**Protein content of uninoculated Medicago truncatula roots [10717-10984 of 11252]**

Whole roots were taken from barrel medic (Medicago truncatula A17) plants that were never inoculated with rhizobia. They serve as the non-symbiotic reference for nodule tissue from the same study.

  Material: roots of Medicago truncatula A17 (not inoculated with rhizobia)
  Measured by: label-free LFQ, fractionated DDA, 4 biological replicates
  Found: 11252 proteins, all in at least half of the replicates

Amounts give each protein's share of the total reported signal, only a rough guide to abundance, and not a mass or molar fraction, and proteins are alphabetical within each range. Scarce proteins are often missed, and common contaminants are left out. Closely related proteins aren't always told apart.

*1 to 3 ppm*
  Indole-3-acetic acid-amido synthetase (11405444)
  GDP-fucose O-fucosyltransferase-like protein (11405540)
  Uncharacterized protein (11405850)
  Glycosyltransferase (11406133)
  Putative Zinc finger, SWIM-type (11408355)
  Pectate lyase (11408829)
  Nucleotide/sugar transporter family protein (11409240)
  Putative ribonuclease E (11409378)
  LysM-domain receptor-like kinase (11409451)
  Disease resistance protein (CC-NBS-LRR class) family protein (11409726)
  Pentatricopeptide (PPR) repeat protein (11409755)
  Putative Gnk2-like domain-containing protein (11410316)
  Cytochrome P450 family 71 protein (11410643)
  Formin-like protein (11410700)
  Glycosyltransferase (11410891)
  Evolutionarily carboxy-terminal region protein (11411723)
  Dol-P-Glc:Glc(2)Man(9)GlcNAc(2)-PP-Dol alpha-1,2-glucosyltransferase (11413460)
  DEAD-box ATP-dependent RNA helicase ISE2 (11413717)
  Protein yippee-like (11414354)
  Mucin-like protein (11414750)
  Phosphoethanolamine N-methyltransferase (11415048)
  Transmembrane protein, putative (11415251)
  LRR and NB-ARC domain disease resistance protein (11415446)
  DUF247 domain protein (11415494)
  Emp24/gp25L/p24 family protein (11415992)
  Glucose-induced degradation-like protein, putative (11416397)
  WD40/YVTN repeat containing domain-containing protein (11416840)
  Alpha/beta hydrolase family protein (11417006)
  DUF789 family protein (11417129)
  DUF789 family protein (11417286)
  Glucose-methanol-choline (GMC) oxidoreductase family protein (11417572)
  Leucoanthocyanidin dioxygenase-like protein (11417986)
  16S rRNA processing protein RimM (11418018)
  Small ribosomal subunit protein mS23 (11418028)
  Phosphoglycerate mutase (11418710)
  Putative aminoacyltransferase, E1 ubiquitin-activating enzyme (11419123)
  Disease resistance protein (CC-NBS-LRR class) family protein (11419205)
  Avr9/Cf-9 rapidly elicited protein (11419260)
  LRR receptor-like kinase (11419299)
  DNL zinc finger protein (11419418)
  WEB family plant protein (11419699)
  Serine/threonine-protein phosphatase (11419847)
  Protein transport protein Sec61 subunit beta (11419972)
  Kunitz type trypsin inhibitor / miraculin (11420197)
  Transmembrane protein, putative (11421141)
  Alpha/beta-hydrolase superfamily protein (11421147)
  MYB transcription factor MYB91 (11421244)
  Sec-independent protein translocase (11421571)
  Programmed cell death-like protein (11421689)
  DUF946 family protein (11421901)
  Nuclear transport factor 2 (NTF2) family protein (11422936)
  ENSANGP00000004563, related (11423581)
  NAC transcription factor-like protein (11423905)
  Uncharacterized protein (11424829)
  2OG-Fe(II) oxygenase family oxidoreductase (11425208)
  Telomerase cajal body-like protein (11425373)
  Putative site-1 protease (11426104)
  Thermospermine synthase ACAULIS protein (11426725)
  Origin recognition complex subunit 5 (11426931)
  Putative thioredoxin-like, peroxiredoxin-like FAM213/AAED1 protein (11427133)
  Receptor-like serine/threonine-protein kinase (11428602)
  Uncharacterized protein (11429437)
  Putative NAD(P)-binding domain-containing protein (11429745)
  SpoIIE-like protein phosphatase domain protein (11430345)
  BZIP transcription factor (11431724)
  Lipoxygenase (11431756)
  Cytokinin oxidase/dehydrogenase-like protein (11431926)
  MACPF domain protein (11432739)
  Queuosine salvage protein (11433997)
  Heavy-metal-associated domain protein (11434783)
  Alpha-1,3-mannosyltransferase, putative (11434786)
  Putative alpha/Beta hydrolase (11435444)
  Transmembrane protein, putative (11435591)
  LRR receptor-like kinase (11436109)
  Chromatin assembly factor 1 subunit FAS2-like protein (11436237)
  Adenine nucleotide alpha hydrolase superfamily protein (11436424)
  Putative SOS response associated peptidase (SRAP) (11436955)
  Plant/MNA5-17 protein (11437132)
  Salt stress response/antifungal domain protein (11437756)
  Makorin RING-zinc-finger protein (11438251)
  Cyclin-dependent kinase C (11438621)
  LRR receptor-like kinase family protein, putative (11438842)
  Transmembrane protein, putative (11439856)
  Transmembrane protein, putative (11440286)
  Ankyrin repeat plant protein (11441962)
  Putative monodehydroascorbate reductase (NADH) (11443121)
  Animal HSPA9 nucleotide-binding domain protein (11443265)
  Uncharacterized protein (11443301)
  GDP-fucose protein O-fucosyltransferase (11443406)
  GTP-binding protein (11443546)
  Cytochrome P450 family 71 protein (11443550)
  DUF789 family protein (11444993)
  CCCH-type zinc finger protein, putative (11445471)
  F-box/LRR plant protein (11446347)
  Transmembrane protein, putative (11446870)
  Calmodulin-binding protein (11446958)
  DNA-directed RNA polymerase III subunit RPC6-like protein (25479433)
  Galactose oxidase/kelch repeat protein (25479653)
  Uncharacterized protein (25479708)
  Gar1/Naf1 RNA-binding region protein (25480142)
  Putative sister chromatid cohesion protein Dcc1 (25480294)
  F-box/kelch-repeat plant protein (25480617)
  Putative UDP-glucuronate 4-epimerase (25480941)
  Plastid lipid-associated protein (25481886)
  BP (25482021)
  Putative transferase (25482358)
  Putative ribonucleoside-diphosphate reductase (25483253)
  Purple acid phosphatase (25483843)
  PPR containing plant-like protein (25484125)
  Trichome birefringence-like protein (25484484)
  30S ribosomal protein S1 (25485041)
  Heat shock 22 kDa protein (25485194)
  Anaphase promoting complex subunit 8 (25485211)
  Putative Gnk2-like domain-containing protein (25485286)
  Cytochrome P450 family cinnamate 4-hydroxylase (25485521)
  Xyloglucanase-specific endoglucanase inhibitor protein (25486101)
  Glycosyltransferase (25486435)
  C-type lectin receptor-like tyrosine-kinase plant (25486542)
  Heat shock protein 70 (HSP70)-interacting protein, putative (25486996)
  Putative histone acetyltransferase chromatin regulator PHD family (25487250)
  Auxin-regulated protein (25487442)
  Anaphase-promoting complex subunit 11 RING-H2 finger protein (25487742)
  Glycosyltransferase family 92 protein (25488195)
  DC1 domain-containing protein (25489098)
  Smr (Small MutS-related) domain protein (25490868)
  Alanine-glyoxylate aminotransferase-like protein (25490994)
  Peptide/nitrate transporter plant (25491338)
  Putative leucine-rich repeat-containing, plant-type, leucine-rich repeat domain, L (25491474)
  Glyoxal oxidase amino-terminal protein (25491515)
  Embryo defective 1923 protein, putative (25492072)
  BEL1-related homeotic protein (25492199)
  Short-chain dehydrogenase/reductase (25492248)
  Heavy metal transport/detoxification superfamily protein (25492402)
  Class III homeodomain leucine zipper protein (25492443)
  Endonuclease III homolog (25492651)
  Polygalacturonase inhibitor protein (25493342)
  LRR receptor-like kinase (25493496)
  Myb transcription factor (25493498)
  MADS-box transcription factor (25493640)
  Plant intracellular ras group-related LRR protein (25493720)
  Putative xyloglucan 6-xylosyltransferase (25493840)
  TF-B3 domain-containing protein (25494470)
  Disease resistance protein RGA4 (25494847)
  Putative transcription factor C2H2 family (25495206)
  SPIRAL protein, putative (25495360)
  DUF2039 family protein (25495416)
  Pollen Ole e I family allergen (25495436)
  2-aminoethanethiol dioxygenase-like protein (25495835)
  Plant invertase/pectin methylesterase inhibitor protein (25496179)
  Oxidoreductase family, NAD-binding rossmann fold protein (25496200)
  Late embryogenesis abundant protein (25497289)
  NLI interacting factor-like phosphatase (25497551)
  2OG-Fe(II) oxygenase family oxidoreductase (25498595)
  Plant inositol phosphorylceramide synthase (25498646)
  DUF21 domain plant protein (25499100)
  Serine/Threonine-kinase Nek4 (25499156)
  Uncharacterized protein (25499455)
  Late embryogenesis abundant protein (25499465)
  Putative NAD(P)-binding domain-containing protein (25499634)
  LRR receptor-like kinase (25501137)
  Pectin lyase superfamily protein (25501371)
  Calmodulin-binding protein MPCBP protein (25501574)
  Uncharacterized protein (25501628)
  Ankyrin repeat protein (25501709)
  Substrate carrier family protein (25501912)
  Transcription initiation factor TFIIE, beta subunit (25502025)
  DEAD-box ATP-dependent RNA helicase family protein (25502029)
  FAD/NAD(P)-binding oxidoreductase-like protein (25502676)
  RING-type E3 ubiquitin transferase (A0A072TSG5)
  Carboxy-terminal region remorin (A0A072TSX5)
  Bidirectional sugar transporter (A0A072TTZ0)
  LRR receptor-like kinase (A0A072TXR0)
  Casein kinase I-like protein (A0A072U2M8)
  M50 family peptidase (A0A072U311)
  DUF3741 family protein (A0A072U3P9)
  GDP-fucose protein O-fucosyltransferase (A0A072UHU2)
  Chromatin remodeling complex subunit (A0A072UR08)
  Tyrosine sulfotransferase-like protein (A0A072UVZ8)
  LRR and NB-ARC domain disease resistance protein (A0A072V2E2)
  Phosphatase 2C family protein (A0A072V2P2)
  Pseudouridine synthase (A0A072V2W6)
  Catalytic/protein phosphatase type 2C (A0A072V316)
  Endonuclease/exonuclease/phosphatase family protein (A0A072V4H3)
  Putative transcription regulator mTERF family (A0A072V6D5)
  Phosphate transporter PHO1-like protein (A0A072V7U3)
  Pmr5/Cas1p GDSL/SGNH-like acyl-esterase family protein (A0A072V819)
  Cation diffusion facilitator family transporter (A0A072VA11)
  NAD-dependent aldehyde dehydrogenase family protein (A0A072VA35)
  Myb-like DNA-binding domain protein (A0A072VD21)
  U2 snRNP auxiliary factor large subunit (A0A072VED3)
  WRKY family transcription factor (A0A072VG16)
  F-box protein (A0A072VHD8)
  SOUL heme-binding family protein (A0A072VIK0)
  E3 ubiquitin-protein ligase RF298-like protein, putative (A0A072VN69)
  Hippocampus abundant transcript-like protein (A0A072VPX4)
  Uncharacterized protein (A0A072VS83)
  Putative bifunctional nuclease domain-containing protein (B7FJ72)
  Phosphatase 2C family protein (G7I4V1)
  Repressor of RNA polymerase III transcription (G7IAU6)
  Nudix hydrolase-like protein (G7IK84)
  Hydroxymethylglutaryl-CoA lyase (G7IZR2)
  Modifier OF SNC1 1, putative (G7J4W4)
  DNA-3-methyladenine glycosylase I (G7JGQ1)
  Plant/MNJ7-17 protein, putative (G7JIY0)
  HhH-GPD base excision DNA repair family protein (G7JNR0)
  Optic atrophy 3 protein (G7JUY4)
  PPR containing plant-like protein (G7JWJ1)
  40S ribosomal protein S12 (G7JXD6)
  Carboxy-terminal domain cyclin (G7JXR1)
  MFS transporter (G7KAD2)
  Glucose-6-phosphate 1-epimerase (G7KAP1)
  YqgF/RNase H-like domain-containing protein (G7KB45)
  F-box protein interaction domain protein (G7KDE0)
  Ankyrin repeat protein (G7KHA3)
  DUF247 domain protein (G7KKD2)
  Chromosome condensation regulator RCC1 repeat protein (G7KR17)
  Cation diffusion facilitator family transporter (G7KVN9)
  Transmembrane protein, putative (G7L0N2)
  Phosphate transporter (G7L4P4)
  Sulfhydryl oxidase (G7L7T4)
  Carboxy-terminal processing peptidase-like protein (G7L820)
  Anion transporter 4 (G7LBQ6)
  RNA-binding protein, putative (G7LGJ3)
  DUF3727 family protein (G8A1P3)
  Octicosapeptide/phox/Be.1 domain kinase, putative (MTR_0036s0010)
  E3 ubiquitin-protein ligase HERC2-like protein (MTR_1g006695)
  Myosin heavy chain-like protein (MTR_1g012620)
  Nodulin MtN21/EamA-like transporter family protein (MTR_1g014510)
  Hexosyltransferase (MTR_1g070490)
  DUF3527 domain protein (MTR_1g073360)
  Proteophosphoglycan-like protein, putative (MTR_2g090770)
  O-fucosyltransferase family protein (MTR_3g005340)
  F-box SKIP23-like protein (MTR_3g029650)
  Transcription factor TGA7, putative (MTR_3g073560)
  Pollen defective IN guidance-like protein (MTR_3g076570)
  Armadillo/beta-catenin-like repeat protein (MTR_3g080640)
  Uncharacterized protein (MTR_3g103290)
  Flotillin-like (MTR_3g106485)
  Casein kinase I-like protein (MTR_3g110240)
  Uncharacterized protein (MTR_3g111820)
  LYR motif containing domain-containing protein (MTR_4g078485)
  Pmr5/Cas1p GDSL/SGNH-like acyl-esterase family protein (MTR_4g092830)
  Uncharacterized protein (MTR_4g112890)
  DUF3119 family protein (MTR_4g114410)
  RING/FYVE/PHD-type zinc finger protein (MTR_4g124600)
  Histone-lysine N-methyltransferase (MTR_5g016870)
  Leucine-rich receptor-like kinase family protein, putative (MTR_5g025880)
  ATP-dependent DNA helicase (MTR_5g026590)
  VQ motif protein (MTR_5g030570)
  Ninja-family protein AFP1 (MTR_5g045370)
  Four ACT domain ACT domain protein which protein (MTR_5g047260)
  Receptor kinase (MTR_5g067310)
  MBOAT (Membrane bound O-acyl transferase) family protein, putative (MTR_5g094140)
  Uncharacterized protein (MTR_6g017235)
  Plant nuclear matrix protein (MTR_6g049240)
  Cyclic nucleotide-gated cation channel protein (MTR_6g075290)
  ABC transporter-like family-protein (MTR_6g084320)
  DCD (Development and cell death) domain protein (MTR_7g029130)
  DEAD-box-like helicase superfamily protein (MTR_7g084560)
  Glycosyltransferase (MTR_8g009840)
  Calcineurin B-like protein 4-1 (MTR_8g027620)
  GTP-binding protein Era protein (MTR_8g077125)
  Chaperone DnaJ-domain protein, putative (MTR_8g077150)
  Aldo/keto reductase family oxidoreductase (MTR_8g088160)
  Serine/Threonine kinase family protein (MTR_8g088740)
  Myb-like DNA-binding domain protein (MTR_8g091830)
  RAB GTPase-like protein A2D (MTR_8g107070)
  PPR containing plant protein (MTR_8g465890)